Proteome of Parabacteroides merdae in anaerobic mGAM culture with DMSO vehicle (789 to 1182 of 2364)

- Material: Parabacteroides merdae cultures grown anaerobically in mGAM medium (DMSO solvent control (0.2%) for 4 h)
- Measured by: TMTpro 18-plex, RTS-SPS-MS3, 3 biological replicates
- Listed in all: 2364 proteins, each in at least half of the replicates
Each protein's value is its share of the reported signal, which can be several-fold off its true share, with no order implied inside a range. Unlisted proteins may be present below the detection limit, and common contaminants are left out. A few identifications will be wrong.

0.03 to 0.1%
gene name	accession	description
ahpC	A7AIJ5	Alkyl hydroperoxide reductase C
argB	A7AKX8	Acetylglutamate kinase
aroC	A7AK28	Chorismate synthase
bioD	A7AKZ1	ATP-dependent dethiobiotin synthetase BioD
cah	A7AGE4	Carbonate dehydratase
celC	A7AJR3	Endoglucanase C
coaX	A7AC21	Type III pantothenate kinase
cysD	A7AET4	Sulfate adenylyltransferase subunit 2
czcA	A7AFP8	Heavy metal efflux pump, CzcA family
dapB	A7A9V9	4-hydroxy-tetrahydrodipicolinate reductase
dps	A7AFI5	DNA protection during starvation protein
efp	A7AJ20	Elongation factor P
engB	A7AGJ5	Probable GTP-binding protein EngB
fbp	A7AHK5	Fructose-1,6-bisphosphatase class 3
fcl	A7AAV8	GDP-L-fucose synthase
folA	A7ADB9	Dihydrofolate reductase
folC	A7AEK5	Bifunctional protein FolC
gldM	A7A9V2	Gliding motility-associated protein GldM
gmk	A7AHS3	Guanylate kinase
gpmA	A7ALU7	2,3-bisphosphoglycerate-dependent phosphoglycerate mutase
gyrA	A7AEC6	DNA gyrase subunit A
hemD	A7AH34	Uroporphyrinogen-III synthase
hemN	A7AJB6	Coproporphyrinogen-III oxidase
hflX	A7AIX2	
hisE	A7AJF3	Histidine biosynthesis bifunctional protein HisIE
hisF	A7AJF4	Imidazole glycerol phosphate synthase subunit HisF
holA	A7AEF2	DNA polymerase III, delta subunit
hppA	A7AD83	Putative K(+)-stimulated pyrophosphate-energized sodium pump
hpt	A7AKU5	Hypoxanthine phosphoribosyltransferase
hsdM	A7ABG2	site-specific DNA-methyltransferase (adenine-specific)
hutI	A7ADN0	Imidazolonepropionase
hutU	A7ADN2	Urocanate hydratase
ilvD	A7AK31	Dihydroxy-acid dehydratase
infA	A7AJZ0	Translation initiation factor IF-1
ispE	A7AEK9	4-diphosphocytidyl-2-C-methyl-D-erythritol kinase
ispF	A7AIZ4	2-C-methyl-D-erythritol 2,4-cyclodiphosphate synthase
kdsB	A7AKM8	3-deoxy-manno-octulosonate cytidylyltransferase
lepA	A7AHU6	Elongation factor 4
leuA	A7AK39	2-isopropylmalate synthase
leuC	A7AK40	3-isopropylmalate dehydratase large subunit
lysA	A7AJE9	Diaminopimelate decarboxylase
menB	A7AFL4	1,4-dihydroxy-2-naphthoyl-CoA synthase
mfd	A7AEJ3	Transcription-repair-coupling factor
mnmG	A7AJK8	tRNA uridine 5-carboxymethylaminomethyl modification enzyme MnmG
mscL	A7AD00	Large-conductance mechanosensitive channel
murB	A7AAI6	UDP-N-acetylenolpyruvoylglucosamine reductase
murG	A7AIV4	UDP-N-acetylglucosamine--N-acetylmuramyl-(pentapeptide) pyrophosphoryl-undecaprenol N-acetylglucosamine transferase
nnrE	A7AKX9	Bifunctional NAD(P)H-hydrate repair enzyme
nspC	A7AER3	Carboxynorspermidine/carboxyspermidine decarboxylase
PARMER_00011	A7A9G2	Biotin-requiring enzyme
PARMER_00028	A7A9H9	Fe/B12 periplasmic-binding domain-containing protein
PARMER_00068	A7A9L8	Sua5/YciO/YrdC/YwlC family protein
PARMER_00081	A7A9N1	Glycosyl hydrolase-like 10 domain-containing protein
PARMER_00087	A7A9N7	Outer membrane protein
PARMER_00173	A7A9X3	KDPG and KHG aldolase
PARMER_00175	A7A9X5	Tetratricopeptide repeat protein
PARMER_00197	A7A9Z7	Glycosyl hydrolase, family 43
PARMER_00212	A7AA12	Alpha-L-rhamnosidase six-hairpin glycosidase domain-containing protein
PARMER_00214	A7AA14	Glycosyl hydrolase, family 31
PARMER_00218	A7AA18	SusD family protein
PARMER_00237	A7AA37	SMP-30/Gluconolaconase/LRE-like region
PARMER_00240	A7AA40	SAF domain protein
PARMER_00260	A7AA60	Flavin reductase like domain-containing protein
PARMER_00272	A7AA72	Dipeptidase
PARMER_00288	A7AA88	CARDB domain-containing protein
PARMER_00290	A7AA90	Glycosyl hydrolase family 35
PARMER_00326	A7AAC6	BNR/Asp-box repeat protein
PARMER_00327	A7AAC7	Glycosyl hydrolase family 20, catalytic domain protein
PARMER_00328	A7AAC8	Cyclically-permuted mutarotase family protein
PARMER_00357	A7AAF6	Outer membrane insertion signal domain protein
PARMER_00393	A7AAJ0	Putative uracil phosphoribosyltransferase
PARMER_00412	A7AAK9	Uncharacterized protein
PARMER_00413	A7AAL0	RRM domain-containing protein
PARMER_00415	A7AAL2	Inositol-3-phosphate synthase
PARMER_00423	A7AAM0	Outer membrane protein beta-barrel domain-containing protein
PARMER_00448	A7AAP5	Histidine triad domain protein
PARMER_00462	A7AAQ9	4Fe-4S binding domain protein
PARMER_00504	A7AAV1	Biotin-requiring enzyme
PARMER_00508	A7AAV5	Undecaprenyl-phosphate glucose phosphotransferase
PARMER_00519	A7AAW6	Chorismate binding enzyme
PARMER_00552	A7AAZ8	Toxin-antitoxin system, antitoxin component, ribbon-helix-helix domain protein
PARMER_00583	A7AB29	Bacterial membrane protein YfhO
PARMER_00588	A7AB34	AMP-binding domain protein
PARMER_00592	A7AB38	Dipeptidase
PARMER_00593	A7AB39	Transcriptional regulator, AraC family
PARMER_00598	A7AB44	Polygalacturonase (Pectinase)
PARMER_00605	A7AB51	Putative alpha-1,2-mannosidase
PARMER_00616	A7AB62	S4 domain protein
PARMER_00627	A7AB73	Histidine triad domain protein
PARMER_00686	A7ABD2	Homoserine dehydrogenase, NAD binding domain protein
PARMER_00689	A7ABD4	Tat pathway signal sequence domain protein
PARMER_00704	A7ABE6	FAD dependent oxidoreductase
PARMER_00732	A7ABH4	Nitroreductase family protein
PARMER_00733	A7ABH5	Phosphorylase family
PARMER_00768	A7ABL0	Outer membrane protein transport protein, Ompp1/FadL/TodX family
PARMER_00792	A7ABN4	AAA+ ATPase domain-containing protein
PARMER_00793	A7ABN5	KAP family P-loop domain protein
PARMER_00841	A7ABT3	Uncharacterized protein
PARMER_00866	A7ABV7	Putative thioredoxin
PARMER_00870	A7ABW2	SusD family protein
PARMER_00894	A7ABY6	GDSL-like protein
PARMER_00900	A7ABZ2	Sigma-54 interaction domain protein
PARMER_00902	A7ABZ4	histidine kinase
PARMER_00930	A7AC22	Outer membrane protein transport protein, Ompp1/FadL/TodX family
PARMER_00942	A7AC34	CDP-alcohol phosphatidyltransferase
PARMER_00950	A7AC42	Lipoprotein SmpA/OmlA domain-containing protein
PARMER_00962	A7AC52	Cytidine and deoxycytidylate deaminase zinc-binding region
PARMER_00965	A7AC55	Putative glycogen debranching enzyme, archaeal type
PARMER_01003	A7AC91	Indolepyruvate oxidoreductase subunit beta
PARMER_01004	A7AC92	Redoxin family protein
PARMER_01015	A7ACA2	Efflux transporter, RND family, MFP subunit
PARMER_01016	A7ACA3	RND transporter, HAE1 family
PARMER_01019	A7ACA6	Nitroreductase family protein
PARMER_01023	A7ACB0	Glycosyl hydrolase, family 31
PARMER_01032	A7ACB9	Uncharacterized protein
PARMER_01037	A7ACC4	Radical SAM domain protein
PARMER_01060	A7ACE6	RNA-binding domain-containing protein
PARMER_01109	A7ACJ3	Antioxidant, AhpC/TSA family
PARMER_01111	A7ACJ5	Pseudouridine synthase
PARMER_01142	A7ACM6	7TM receptor with intracellular HD hydrolase
PARMER_01148	A7ACN1	Mutator family transposase
PARMER_01167	A7ACQ0	Peptidase S8/S53 domain-containing protein
PARMER_01201	A7ACT4	Polysaccharide biosynthesis/export protein
PARMER_01202	A7ACT5	Chain length determinant protein
PARMER_01204	A7ACT7	Nucleotide sugar dehydrogenase
PARMER_01212	A7ACU5	UDP-N-acetylglucosamine 2-epimerase
PARMER_01221	A7ACV4	UDP-N-acetylglucosamine 2-epimerase
PARMER_01276	A7AD09	argininosuccinate synthase
PARMER_01281	A7AD14	alpha-L-rhamnosidase
PARMER_01325	A7AD58	Capsule assembly protein Wzi
PARMER_01330	A7AD63	Endonuclease/exonuclease/phosphatase family protein
PARMER_01354	A7AD82	Phospholipase, patatin family
PARMER_01369	A7AD97	Metallo-beta-lactamase domain-containing protein
PARMER_01383	A7ADB1	Zeta toxin domain-containing protein
PARMER_01434	A7ADF7	META domain protein
PARMER_01447	A7ADH0	DUF6089 domain-containing protein
PARMER_01498	A7ADL8	Glycosyl hydrolase family 2, sugar binding domain protein
PARMER_01518	A7ADN5	DUF4468 domain-containing protein
PARMER_01540	A7ADQ7	TonB-dependent receptor
PARMER_01554	A7ADR8	Peptidase, M28 family
PARMER_01591	A7ADV5	DUF3868 domain-containing protein
PARMER_01642	A7AE05	Peptidase, S9A/B/C family, catalytic domain protein
PARMER_01660	A7AE23	DUF4249 domain-containing protein
PARMER_01661	A7AE24	TonB-dependent receptor
PARMER_01663	A7AE26	TonB-dependent receptor plug domain protein
PARMER_01665	A7AE28	Outer membrane insertion signal domain protein
PARMER_01704	A7AE67	Acyltransferase
PARMER_01711	A7AE74	Uncharacterized protein
PARMER_01745	A7AEA8	Peptidase M16 inactive domain protein
PARMER_01753	A7AEB6	Glycosyl hydrolase, family 43
PARMER_01754	A7AEB7	Lipocalin-like domain-containing protein
PARMER_01815	A7AEH7	Phospholipase, patatin family
PARMER_01842	A7AEK2	TSCPD domain-containing protein
PARMER_01854	A7AEL4	UPF0313 protein PARMER_01854
PARMER_01861	A7AEM1	DUF4835 domain-containing protein
PARMER_01878	A7AEN8	Flavodoxin
PARMER_01885	A7AEP5	Copper-exporting ATPase
PARMER_01893	A7AEQ3	Tetratricopeptide repeat protein
PARMER_01894	A7AEQ4	von Willebrand factor type A domain protein
PARMER_01896	A7AEQ6	LPXTG-motif cell wall anchor domain protein
PARMER_01935	A7AEU5	Di-heme cytochrome C peroxidase
PARMER_01967	A7AEX7	UDP-glucose 6-dehydrogenase
PARMER_01978	A7AEY8	DAK2 domain protein
PARMER_01999	A7AF09	Peptidase, M48 family
PARMER_02116	A7AFC6	Type I restriction modification DNA specificity domain protein
PARMER_02130	A7AFE0	LUD domain-containing protein
PARMER_02132	A7AFE2	Cysteine-rich domain protein
PARMER_02151	A7AFG1	Bacterial alpha-L-rhamnosidase
PARMER_02168	A7AFH8	Hydrolase, carbon-nitrogen family
PARMER_02181	A7AFJ1	Aminotransferase
PARMER_02183	A7AFJ3	Putative prephenate dehydrogenase
PARMER_02209	A7AFL9	O-GlcNAcase BT_4395
PARMER_02210	A7AFM0	Oxidoreductase, NAD-binding domain protein
PARMER_02239	A7AFP9	Efflux transporter, RND family, MFP subunit
PARMER_02243	A7AFQ3	Cytidylate kinase
PARMER_02246	A7AFQ6	Alpha-2-macroglobulin family protein
PARMER_02253	A7AFR3	Transglycosylase SLT domain protein
PARMER_02254	A7AFR4	PKD domain protein
PARMER_02257	A7AFR7	DUF4827 domain-containing protein
PARMER_02258	A7AFR8	DHHA1 domain protein
PARMER_02345	A7AG02	Sigma-54 interaction domain protein
PARMER_02348	A7AG05	Efflux transporter, RND family, MFP subunit
PARMER_02349	A7AG06	Putative enoyl-[acyl-carrier-protein] reductase II
PARMER_02365	A7AG22	Outer membrane protein beta-barrel domain-containing protein
PARMER_02366	A7AG23	HAD hydrolase, family IA, variant 3
PARMER_02367	A7AG24	3-keto-disaccharide hydrolase domain-containing protein
PARMER_02370	A7AG27	DUF4435 domain-containing protein
PARMER_02377	A7AG34	Threonine/alanine tRNA ligase second additional domain protein
PARMER_02378	A7AG35	Acetyltransferase, GNAT family
PARMER_02380	A7AG37	HMGL-like protein
PARMER_02396	A7AG51	Uncharacterized protein
PARMER_02400	A7AG55	FAD binding domain protein
PARMER_02460	A7AGB5	Resolvase, N-terminal domain protein
PARMER_02484	A7AGD9	DUF4852 domain-containing protein
PARMER_02495	A7AGF0	TonB-dependent receptor plug domain protein
PARMER_02507	A7AGG2	Putative alpha-1,2-mannosidase
PARMER_02544	A7AGJ9	SpoIID/LytB domain protein
PARMER_02545	A7AGK0	Oligopeptide transporter, OPT family
PARMER_02559	A7AGL1	Uncharacterized protein
PARMER_02584	A7AGN6	Periplasmic binding protein
PARMER_02587	A7AGN9	NigD-like C-terminal beta sandwich domain-containing protein
PARMER_02677	A7AGX8	Radical SAM domain protein
PARMER_02687	A7AGY8	DUF2179 domain-containing protein
PARMER_02727	A7AH28	Glycosyl hydrolase, family 43
PARMER_02797	A7AH96	Tat pathway signal sequence domain protein
PARMER_02850	A7AHE9	Antioxidant, AhpC/TSA family
PARMER_02859	A7AHF8	Putative carbohydrate metabolism domain-containing protein
PARMER_02860	A7AHF9	Outer membrane protein beta-barrel domain-containing protein
PARMER_02886	A7AHI5	Nitroreductase family protein
PARMER_02887	A7AHI6	Glycosyltransferase, group 2 family protein
PARMER_02898	A7AHJ6	DUF695 domain-containing protein
PARMER_02899	A7AHJ7	Tat pathway signal sequence domain protein
PARMER_02909	A7AHK7	Peptidyl-prolyl cis-trans isomerase
PARMER_02914	A7AHL2	Alpha-L-arabinofuranosidase domain protein
PARMER_02925	A7AHM3	DJ-1 family protein
PARMER_02926	A7AHM4	TonB family domain protein
PARMER_02927	A7AHM5	Transport energizing protein, ExbD/TolR family
PARMER_02940	A7AHN8	Outer membrane efflux protein
PARMER_02953	A7AHQ1	Antioxidant, AhpC/TSA family
PARMER_02954	A7AHQ2	Peptidase, M48 family
PARMER_02955	A7AHQ3	BFN domain-containing protein
PARMER_02961	A7AHQ9	Uncharacterized protein
PARMER_02964	A7AHR2	Auxiliary transport protein, membrane fusion protein (MFP) family protein
PARMER_02990	A7AHT8	Peptidase, U32 family
PARMER_03001	A7AHU9	Deoxyribose-phosphate aldolase
PARMER_03013	A7AHW0	TonB-linked outer membrane protein, SusC/RagA family
PARMER_03059	A7AI06	DEAD/DEAH box helicase
PARMER_03067	A7AI14	ATPase AAA-type core domain-containing protein
PARMER_03078	A7AI25	ADP-ribosylglycohydrolase
PARMER_03085	A7AI32	PHP domain protein
PARMER_03132	A7AI77	TonB-linked outer membrane protein, SusC/RagA family
PARMER_03144	A7AI89	Glycosyl hydrolase family 76
PARMER_03168	A7AIB3	Tetratricopeptide repeat protein
PARMER_03202	A7AIE7	Outer membrane efflux protein
PARMER_03218	A7AIG2	DUF4466 domain-containing protein
PARMER_03221	A7AIG5	TonB-linked outer membrane protein, SusC/RagA family
PARMER_03231	A7AIH5	UvrD-like helicase C-terminal domain-containing protein
PARMER_03232	A7AIH6	Uncharacterized protein
PARMER_03271	A7AIL5	Endoribonuclease L-PSP
PARMER_03277	A7AIM1	Carbohydrate-binding domain-containing protein
PARMER_03280	A7AIM4	Arylsulfatase
PARMER_03305	A7AIP8	3-dehydroquinate synthase
PARMER_03344	A7AIT7	histidine kinase
PARMER_03347	A7AIU0	DUF3109 family protein
PARMER_03366	A7AIV9	Penicillin-binding protein, transpeptidase domain protein
PARMER_03384	A7AIX7	SusD family protein
PARMER_03390	A7AIY3	Putative alpha-1,2-mannosidase
PARMER_03407	A7AJ00	FAH family protein
PARMER_03484	A7AJ77	Tetratricopeptide repeat protein
PARMER_03531	A7AJC2	Tat pathway signal sequence domain protein
PARMER_03541	A7AJD2	TonB-linked outer membrane protein, SusC/RagA family
PARMER_03547	A7AJD7	Uncharacterized protein
PARMER_03581	A7AJG9	RND transporter, HAE1 family
PARMER_03590	A7AJH8	DUF5063 domain-containing protein
PARMER_03602	A7AJJ0	MotA/TolQ/ExbB proton channel domain-containing protein
PARMER_03679	A7AJR2	ABC transporter, ATP-binding protein
PARMER_03688	A7AJS1	Glycosyl hydrolase, family 88
PARMER_03689	A7AJS2	DUF2264 domain-containing protein
PARMER_03710	A7AJU3	ABC transporter, ATP-binding protein
PARMER_03797	A7AK30	Aminotransferase, class I/II
PARMER_03804	A7AK37	Ser/Thr phosphatase family protein
PARMER_03813	A7AK46	Transporter, small conductance mechanosensitive ion channel MscS family protein
PARMER_03817	A7AK50	tRNA nucleotidyltransferase/poly(A) polymerase family protein
PARMER_03828	A7AK61	Beta-lactamase
PARMER_03835	A7AK68	MaoC-like protein
PARMER_03858	A7AK89	ATPase AAA-type core domain-containing protein
PARMER_03862	A7AK93	Putative alpha-1,2-mannosidase
PARMER_03917	A7AKE6	Putative beta-lactamase-inhibitor-like PepSY-like domain-containing protein
PARMER_03920	A7AKF0	TrkA C-terminal domain protein
PARMER_03922	A7AKF1	HRDC domain protein
PARMER_03944	A7AKH3	GHMP kinase, N-terminal domain protein
PARMER_03949	A7AKH8	Pyridoxal phosphate homeostasis protein
PARMER_03962	A7AKJ1	TonB-linked outer membrane protein, SusC/RagA family
PARMER_03989	A7AKL7	Putative chaperone protein DnaJ
PARMER_03995	A7AKM2	Ser/Thr phosphatase family protein
PARMER_04009	A7AKN6	Transcriptional regulator, AraC family
PARMER_04027	A7AKQ4	Peptidase, M28 family
PARMER_04051	A7AKS8	Glycosyl hydrolase family 2, sugar binding domain protein
PARMER_04096	A7AKX3	SusD family protein
PARMER_04118	A7AKZ4	Peptidase, M23 family
PARMER_04121	A7AKZ7	DUF4290 domain-containing protein
PARMER_04123	A7AKZ9	Glycosyl hydrolase family 2, sugar binding domain protein
PARMER_04139	A7AL15	TonB-linked outer membrane protein, SusC/RagA family
PARMER_04142	A7AL18	Glycoside hydrolase family 127 protein
PARMER_04148	A7AL24	Tat pathway signal sequence domain protein
PARMER_04150	A7AL26	DUF3298 domain-containing protein
PARMER_04169	A7AL45	CRISPR-associated protein, Csd2 family
PARMER_04202	A7AL77	NigD-like C-terminal beta sandwich domain-containing protein
PARMER_04211	A7AL86	Glycosyltransferase, group 2 family protein
PARMER_04222	A7AL96	SPFH/Band 7/PHB domain protein
PARMER_04225	A7AL99	GroES-like protein
PARMER_04255	A7ALC4	Uncharacterized protein
PARMER_04345	A7ALL1	Anaerobic sulfatase maturase
PARMER_04361	A7ALM7	DNA 3'-5' helicase
PARMER_04385	A7ALQ1	Carboxypeptidase-like regulatory domain-containing protein
PARMER_04404	A7ALS0	FHA domain protein
PARMER_04406	A7ALS2	non-specific serine/threonine protein kinase
PARMER_04408	A7ALS4	Kelch repeat protein
pfkA	A7ALU4	ATP-dependent 6-phosphofructokinase
pflB	A7AIJ9	Formate acetyltransferase
phnW	A7AHA6	2-aminoethylphosphonate--pyruvate transaminase
porT	A7AKB6	PorT protein
ppk1	A7AK15	Polyphosphate kinase
priA	A7ACM8	Primosomal protein N'
purE	A7AA49	N5-carboxyaminoimidazole ribonucleotide mutase
rbfA	A7AIW6	Ribosome-binding factor A
rbsK	A7AFY2	Ribokinase
recN	A7AEM0	DNA repair protein RecN
rho	A7AAR8	Transcription termination factor Rho
ribE	A7AK85	Riboflavin synthase, alpha subunit
ribH	A7AC45	6,7-dimethyl-8-ribityllumazine synthase
rimO	A7AER1	Ribosomal protein S12 methylthiotransferase RimO
rimP	A7ADV0	Ribosome maturation factor RimP
rpiB	A7AFX1	Ribose-5-phosphate isomerase B
rplB	A7AJX1	50S ribosomal protein L2
rplV	A7AJX3	50S ribosomal protein L22
rpmA	A7AKI7	50S ribosomal protein L27
rpmC	A7AJX6	50S ribosomal protein L29
rpmG	A7AEM8	50S ribosomal protein L33
rpsK	A7AJZ2	30S ribosomal protein S11
rpsM	A7AJZ1	30S ribosomal protein S13
rsfS	A7AKB3	Ribosomal silencing factor RsfS
rsmA	A7AJ09	Ribosomal RNA small subunit methyltransferase A
rsmG	A7AL27	Ribosomal RNA small subunit methyltransferase G
rsmH	A7AIW1	Ribosomal RNA small subunit methyltransferase H
rsmI	A7AIH7	Ribosomal RNA small subunit methyltransferase I
secA	A7AC16	Protein translocase subunit SecA
secG	A7AC39	Protein-export membrane protein SecG
serB	A7AEE4	phosphoserine phosphatase
tgt	A7AFK3	Queuine tRNA-ribosyltransferase
thiL	A7AI52	Thiamine-monophosphate kinase
trmB	A7ADM5	tRNA (guanine-N(7)-)-methyltransferase
trmU	A7AD79	tRNA-uridine 2-sulfurtransferase
trpS	A7AE30	Tryptophan--tRNA ligase
tsaD	A7AHY8	tRNA N6-adenosine threonylcarbamoyltransferase
uvrA	A7AFR2	Excinuclease ABC, A subunit
uvrB	A7AKK4	UvrABC system protein B
ybeY	A7AJK0	Endoribonuclease YbeY
yqeV	A7AD34	tRNA methylthiotransferase YqeV

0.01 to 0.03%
symbol	accession	description
aspD	A7AGM3	Aminotransferase
dxs	A7AI43	1-deoxy-D-xylulose-5-phosphate synthase
hisC	A7AEB4	Histidinol-phosphate aminotransferase
kdsA	A7AKK0	3-deoxy-8-phosphooctulonate synthase
mutS2	A7AGB7	Endonuclease MutS2
obg	A7AKU3	
panB	A7AI00	3-methyl-2-oxobutanoate hydroxymethyltransferase
PARMER_00076	A7A9M6	YtxH domain-containing protein
PARMER_00098	A7A9P8	TIGR02453 family protein
PARMER_00143	A7A9U3	RND transporter, HAE1 family
PARMER_00172	A7A9X2	Kinase, PfkB family
PARMER_00231	A7AA31	Glycosyl hydrolase family 2, sugar binding domain protein
PARMER_00234	A7AA34	tRNA threonylcarbamoyladenosine biosynthesis protein TsaE
PARMER_00242	A7AA42	Phosphoribulokinase/uridine kinase family protein
PARMER_00366	A7AAG5	6-carboxy-5,6,7,8-tetrahydropterin synthase
PARMER_00446	A7AAP3	CBS domain protein
PARMER_00556	A7AB02	N-acetyltransferase domain-containing protein
PARMER_00563	A7AB09	UDP-N-acetylglucosamine 2-epimerase
PARMER_00589	A7AB35	Cupin domain protein
PARMER_00637	A7AB82	DUF4272 domain-containing protein
PARMER_00864	A7ABV6	Phospholipase D domain protein
PARMER_00970	A7AC60	Site-specific recombinase, phage integrase family
PARMER_01144	A7ACM7	Low molecular weight phosphotyrosine protein phosphatase
PARMER_01279	A7AD12	Aminotransferase, class III
PARMER_01401	A7ADC9	DUF3308 domain-containing protein
PARMER_01412	A7ADD9	Transcriptional regulator, AsnC family
PARMER_01576	A7ADU1	Putative alpha-1,2-mannosidase
PARMER_01710	A7AE73	Outer membrane protein, OMP85 family
PARMER_01951	A7AEW1	DegT/DnrJ/EryC1/StrS aminotransferase family protein
PARMER_02275	A7AFT5	PD-(D/E)XK endonuclease-like domain-containing protein
PARMER_02286	A7AFU6	Putative esterase
PARMER_02431	A7AG86	Acetyltransferase, GNAT family
PARMER_02524	A7AGH9	Sua5/YciO/YrdC/YwlC family protein
PARMER_02669	A7AGX0	Outer membrane efflux protein
PARMER_02676	A7AGX7	Peptidase S7 domain-containing protein
PARMER_02809	A7AHA8	GH3 auxin-responsive promoter
PARMER_02857	A7AHF6	DUF4493 domain-containing protein
PARMER_02876	A7AHH5	IS66 family element, transposase
PARMER_03240	A7AII4	Mur ligase middle domain protein
PARMER_03313	A7AIQ6	LysM domain protein
PARMER_03353	A7AIU6	Glycoside hydrolase family 65
PARMER_03399	A7AIZ2	DNA 3'-5' helicase
PARMER_03400	A7AIZ3	Putative translation initiation factor SUI1
PARMER_03493	A7AJ85	histidine kinase
PARMER_03578	A7AJG6	Transcriptional regulator, LacI family
PARMER_03592	A7AJI0	Outer membrane lipoprotein carrier protein LolA
PARMER_03881	A7AKB2	ABC-2 type transporter
PARMER_03972	A7AKK1	Cyclic nucleotide-binding domain protein
PARMER_04089	A7AKW6	Site-specific recombinase, phage integrase family
PARMER_04108	A7AKY4	Amino acid/peptide transporter
PARMER_04145	A7AL21	DUF1680 family protein
PARMER_04213	A7AL88	Peptidase, S41 family
PARMER_04386	A7ALQ2	Bacterial surface antigen (D15) domain-containing protein
PARMER_04451	A7ALW7	SusD family protein
rdgB	A7AGY7	dITP/XTP pyrophosphatase